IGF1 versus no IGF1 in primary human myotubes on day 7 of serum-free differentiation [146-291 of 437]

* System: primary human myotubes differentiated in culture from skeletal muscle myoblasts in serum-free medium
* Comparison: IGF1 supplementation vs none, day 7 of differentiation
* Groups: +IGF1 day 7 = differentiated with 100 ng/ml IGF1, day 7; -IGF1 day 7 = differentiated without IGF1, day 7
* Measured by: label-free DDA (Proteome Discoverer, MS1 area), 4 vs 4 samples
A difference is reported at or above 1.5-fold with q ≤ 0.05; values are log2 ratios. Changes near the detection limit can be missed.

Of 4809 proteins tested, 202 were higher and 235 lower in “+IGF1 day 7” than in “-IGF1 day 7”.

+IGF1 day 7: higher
TRIM16 (Tripartite motif-containing protein 16): +1.1, 4/4 agree, q=0.02; NUCB1 (Nucleobindin-1): +1.1, 4/4 agree, q=0.01; MMS19 (MMS19 nucleotide excision repair protein homolog): +1.1, 4/4 agree, q=0.02; MYH1 (Myosin-1): +1.1, 4/4 agree, q=0.02; CLMP (CXADR-like membrane protein): +1.1, 4/4 agree, q=0.02; PPT1 (Palmitoyl-protein thioesterase 1): +1.1, 4/4 agree, q=0.02; MYL6B (Myosin light chain 6B): +1.1, 4/4 agree, q=0.03; TMEM263 (Transmembrane protein 263): +1.1, 4/4 agree, q=0.04; VASP (Vasodilator-stimulated phosphoprotein): +1.1, 4/4 agree, q=0.01; DNAJB5 (DnaJ homolog subfamily B member 5): +1.1, 4/4 agree, q=0.01; KLHL22 (Kelch-like protein 22): +1.1, 4/4 agree, q=0.03; SH2B2 (SH2B adapter protein 2): +1.1, 4/4 agree, q=0.04; SLC25A46 (Mitochondrial outer membrane protein SLC25A46): +1.0, 4/4 agree, q=0.01; LDB3 (LIM domain-binding protein 3): +1.0, 4/4 agree, q=0.02; FAM50A (Protein FAM50A): +1.0, 4/4 agree, q=0.01; MRPL28 (Large ribosomal subunit protein bL28m): +1.0, 4/4 agree, q=0.01.
DCAKD (Dephospho-CoA kinase domain-containing protein): +1.0, 4/4 agree, q=0.03; RSC1A1 (Regulatory solute carrier protein family 1 member 1): +1.0, 4/4 agree, q=0.03; KLHL40 (Kelch-like protein 40): +1.0, 4/4 agree, q=0.01; DGLUCY (D-glutamate cyclase, mitochondrial): +1.0, 4/4 agree, q=0.01; PRXL2A (Peroxiredoxin-like 2A): +1.0, 4/4 agree, q=0.01; GLRX (Glutaredoxin-1): +1.0, 4/4 agree, q=0.009; MVK (Mevalonate kinase): +1.0, 4/4 agree, q=0.01; FABP3 (Fatty acid-binding protein, heart): +1.0, 4/4 agree, q=0.03; SUCLG1 (Succinate--CoA ligase [ADP/GDP-forming] subunit alpha, mitochondrial): +1.0, 4/4 agree, q=0.01; MGAT2 (Alpha-1,6-mannosyl-glycoprotein 2-beta-N-acetylglucosaminyltransferase): +1.0, 4/4 agree, q=0.02; PLXNB2 (Plexin-B2): +1.0, 4/4 agree, q=0.01; GMPR (GMP reductase 1): +1.0, 4/4 agree, q=0.01; ENO3 (Beta-enolase): +1.0, 4/4 agree, q=0.01; RCSD1 (CapZ-interacting protein): +1.0, 4/4 agree, q=0.01; CLCN7 (H(+)/Cl(-) exchange transporter 7): +0.9, 4/4 agree, q=0.01; TBC1D9B (TBC1 domain family member 9B): +0.9, 4/4 agree, q=0.03.
NRAP (Nebulin-related-anchoring protein): +0.9, 4/4 agree, q=0.04; TRAFD1 (TRAF-type zinc finger domain-containing protein 1): +0.9, 4/4 agree, q=0.02; CKM (Creatine kinase M-type): +0.9, 4/4 agree, q=0.01; OPTN (Optineurin): +0.9, 4/4 agree, q=0.04; CD276 (CD276 antigen): +0.9, 4/4 agree, q=0.007; FAM3C (Protein FAM3C): +0.9, 4/4 agree, q=0.03; ACSL1 (Long-chain-fatty-acid--CoA ligase 1): +0.9, 4/4 agree, q=0.01; MRPS14 (Small ribosomal subunit protein uS14m): +0.9, 4/4 agree, q=0.01; SQSTM1 (Sequestosome-1): +0.9, 4/4 agree, q=0.008; NDUFS8 (NADH dehydrogenase [ubiquinone] iron-sulfur protein 8, mitochondrial): +0.9, 4/4 agree, q=0.01; TIMM21 (Mitochondrial import inner membrane translocase subunit Tim21): +0.9, 4/4 agree, q=0.03; CIAO2B (Cytosolic iron-sulfur assembly component 2B): +0.9, 4/4 agree, q=0.02; ANKRD44 (Serine/threonine-protein phosphatase 6 regulatory ankyrin repeat subunit B): +0.9, 4/4 agree, q=0.02; TRIM54 (Tripartite motif-containing protein 54): +0.9, 4/4 agree, q=0.02; PFKM (ATP-dependent 6-phosphofructokinase, muscle type): +0.9, 4/4 agree, q=0.01; EXOC1 (Exocyst complex component 1): +0.9, 4/4 agree, q=0.04.
MANBA (Beta-mannosidase): +0.9, 4/4 agree, q=0.02; VMP1 (Vacuole membrane protein 1): +0.9, 4/4 agree, q=0.04; PSMD1 (26S proteasome non-ATPase regulatory subunit 1): +0.9, 4/4 agree, q=0.01; ALG1 (Chitobiosyldiphosphodolichol beta-mannosyltransferase): +0.9, 4/4 agree, q=0.04; BCAN (Brevican core protein): +0.9, 4/4 agree, q=0.01; DHX29 (ATP-dependent RNA helicase DHX29): +0.9, 4/4 agree, q=0.01; SMYD1 (Histone-lysine N-methyltransferase SMYD1): +0.9, 4/4 agree, q=0.03; ISG15 (Ubiquitin-like protein ISG15): +0.9, 4/4 agree, q=0.01; PPP1R12B (Protein phosphatase 1 regulatory subunit 12B): +0.8, 4/4 agree, q=0.01; PTPN12 (Tyrosine-protein phosphatase non-receptor type 12): +0.8, 4/4 agree, q=0.02; SDF4 (45 kDa calcium-binding protein): +0.8, 4/4 agree, q=0.01; GALNT2 (Polypeptide N-acetylgalactosaminyltransferase 2): +0.8, 4/4 agree, q=0.01; GALNT5 (Polypeptide N-acetylgalactosaminyltransferase 5): +0.8, 4/4 agree, q=0.02; PLBD2 (Putative phospholipase B-like 2): +0.8, 4/4 agree, q=0.009; LMOD3 (Leiomodin-3): +0.8, 4/4 agree, q=0.02; PREPL (Prolyl endopeptidase-like): +0.8, 4/4 agree, q=0.02.
CORO6 (Coronin-6): +0.8, 4/4 agree, q=0.02; ME1 (NADP-dependent malic enzyme): +0.8, 4/4 agree, q=0.008; EEF1A2 (Elongation factor 1-alpha 2): +0.8, 4/4 agree, q=0.04; MYOM3 (Myomesin-3): +0.8, 4/4 agree, q=0.03; CHP1 (Calcineurin B homologous protein 1): +0.8, 4/4 agree, q=0.01; RBM24 (RNA-binding protein 24): +0.8, 4/4 agree, q=0.01; RPL35 (Large ribosomal subunit protein uL29): +0.8, 4/4 agree, q=0.01; MYL9 (Myosin regulatory light polypeptide 9): +0.8, 4/4 agree, q=0.01.

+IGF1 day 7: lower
AGAP3 (Arf-GAP with GTPase, ANK repeat and PH domain-containing protein 3): -1.1, 4/4 agree, q=0.01; GGT5 (Glutathione hydrolase 5 proenzyme): -1.1, 4/4 agree, q=0.01; AFAP1 (Actin filament-associated protein 1): -1.1, 4/4 agree, q=0.02; PTGFRN (Prostaglandin F2 receptor negative regulator): -1.1, 4/4 agree, q=0.01; COX6A1 (Cytochrome c oxidase subunit 6A1, mitochondrial): -1.1, 4/4 agree, q=0.02; DCN (Decorin): -1.1, 4/4 agree, q=0.01; PKN2 (Serine/threonine-protein kinase N2): -1.0, 4/4 agree, q=0.02; BAG1 (BAG family molecular chaperone regulator 1): -1.0, 4/4 agree, q=0.04; H2AC20 (Histone H2A type 2-C): -1.0, 4/4 agree, q=0.003; ACSF3 (Malonate--CoA ligase ACSF3, mitochondrial): -1.0, 4/4 agree, q=0.02; SENP3 (Sentrin-specific protease 3): -1.0, 4/4 agree, q=0.05; TRMT5 (tRNA (guanine(37)-N(1))-methyltransferase): -1.0, 4/4 agree, q=0.02; UBXN7 (UBX domain-containing protein 7): -1.0, 4/4 agree, q=0.01; LACC1 (Purine nucleoside phosphorylase LACC1): -1.0, 4/4 agree, q=0.02; H3C15 (Histone H3.2): -1.0, 4/4 agree, q=0.009; SOD3 (Extracellular superoxide dismutase [Cu-Zn]): -1.0, 4/4 agree, q=0.01; CDH13 (Cadherin-13): -1.0, 4/4 agree, q=0.009; CAV3 (Caveolin-3): -1.0, 4/4 agree, q=0.008; NOL6 (Nucleolar protein 6): -1.0, 4/4 agree, q=0.04; FTH1 (Ferritin heavy chain): -1.0, 4/4 agree, q=0.02; LPAR1 (Lysophosphatidic acid receptor 1): -1.0, 4/4 agree, q=0.02; DDAH1 (N(G),N(G)-dimethylarginine dimethylaminohydrolase 1): -1.0, 4/4 agree, q=0.01; RAD21 (Double-strand-break repair protein rad21 homolog): -1.0, 4/4 agree, q=0.01; RPL7L1 (Ribosomal protein uL30-like): -1.0, 4/4 agree, q=0.05; HMGB2 (High mobility group protein B2): -1.0, 4/4 agree, q=0.008; CAV1 (Caveolin-1): -1.0, 4/4 agree, q=0.006; SLC4A7 (Sodium bicarbonate cotransporter 3): -1.0, 4/4 agree, q=0.02; POLR2C (DNA-directed RNA polymerase II subunit RPB3): -1.0, 4/4 agree, q=0.01; NUP133 (Nuclear pore complex protein Nup133): -1.0, 4/4 agree, q=0.01.
NT5E (5'-nucleotidase): -1.0, 4/4 agree, q=0.01; MYO10 (Unconventional myosin-X): -1.0, 3/3 agree, q=0.01; H1-3 (Histone H1.3): -0.9, 3/3 agree, q=0.01; APOOL (MICOS complex subunit MIC27): -0.9, 4/4 agree, q=0.01; WIPF1 (WAS/WASL-interacting protein family member 1): -0.9, 4/4 agree, q=0.04; FUCA2 (Plasma alpha-L-fucosidase): -0.9, 4/4 agree, q=0.02; NAE1 (NEDD8-activating enzyme E1 regulatory subunit): -0.9, 4/4 agree, q=0.01; KRT18 (Keratin, type I cytoskeletal 18): -0.9, 4/4 agree, q=0.04; H2AZ2 (Histone H2A.V): -0.9, 4/4 agree, q=0.003; UBE2I (SUMO-conjugating enzyme UBC9): -0.9, 4/4 agree, q=0.02; H2BC18 (Histone H2B type 2-F): -0.9, 4/4 agree, q=0.003; FLOT1 (Flotillin-1): -0.9, 4/4 agree, q=0.01; GNAI1 (Guanine nucleotide-binding protein G(i) subunit alpha-1): -0.9, 4/4 agree, q=0.02; RBBP5 (Retinoblastoma-binding protein 5): -0.9, 4/4 agree, q=0.004; INTS13 (Integrator complex subunit 13): -0.9, 3/3 agree, q=0.04; HDAC4 (Histone deacetylase 4): -0.9, 4/4 agree, q=0.01; MYLK (Myosin light chain kinase, smooth muscle): -0.9, 4/4 agree, q=0.05; RRAS2 (Ras-related protein R-Ras2): -0.9, 4/4 agree, q=0.02; TMEM47 (Transmembrane protein 47): -0.9, 4/4 agree, q=0.04; CRNKL1 (Crooked neck-like protein 1): -0.9, 4/4 agree, q=0.007; ERP44 (Endoplasmic reticulum resident protein 44): -0.9, 4/4 agree, q=0.01; ATP2B4 (Plasma membrane calcium-transporting ATPase 4): -0.9, 4/4 agree, q=0.01; ARMC10 (Armadillo repeat-containing protein 10): -0.9, 4/4 agree, q=0.02; MACROH2A2 (Core histone macro-H2A.2): -0.8, 4/4 agree, q=0.02; H3-3A (Histone H3.3): -0.8, 4/4 agree, q=0.01; LIN7C (Protein lin-7 homolog C): -0.8, 4/4 agree, q=0.007; UBE2Z (Ubiquitin-conjugating enzyme E2 Z): -0.8, 4/4 agree, q=0.03; MYBBP1A (Myb-binding protein 1A): -0.8, 4/4 agree, q=0.004; GNG12 (Guanine nucleotide-binding protein G(I)/G(S)/G(O) subunit gamma-12): -0.8, 4/4 agree, q=0.01.
HIP1 (Huntingtin-interacting protein 1): -0.8, 4/4 agree, q=0.03; SOD2 (Superoxide dismutase [Mn], mitochondrial): -0.8, 4/4 agree, q=0.01; SLC25A10 (Mitochondrial dicarboxylate carrier): -0.8, 4/4 agree, q=0.02; SEPTIN7 (Septin-7): -0.8, 4/4 agree, q=0.03; CYBRD1 (Plasma membrane ascorbate-dependent reductase CYBRD1): -0.8, 4/4 agree, q=0.01; H1-4 (Histone H1.4): -0.8, 4/4 agree, q=0.01; NUP155 (Nuclear pore complex protein Nup155): -0.8, 4/4 agree, q=0.02; MFAP1 (Microfibrillar-associated protein 1): -0.8, 4/4 agree, q=0.02; SLC44A2 (Choline transporter-like protein 2): -0.8, 4/4 agree, q=0.03; PBK (Lymphokine-activated killer T-cell-originated protein kinase): -0.8, 4/4 agree, q=0.03; RUNX1 (Runt-related transcription factor 1): -0.8, 4/4 agree, q=0.008; SQOR (Sulfide:quinone oxidoreductase, mitochondrial): -0.8, 4/4 agree, q=0.01; H1-2 (Histone H1.2): -0.8, 4/4 agree, q=0.01; CNOT2 (CCR4-NOT transcription complex subunit 2): -0.8, 4/4 agree, q=0.02; SON (Protein SON): -0.8, 4/4 agree, q=0.01; HMGA1 (High mobility group protein HMG-I/HMG-Y): -0.8, 4/4 agree, q=0.01.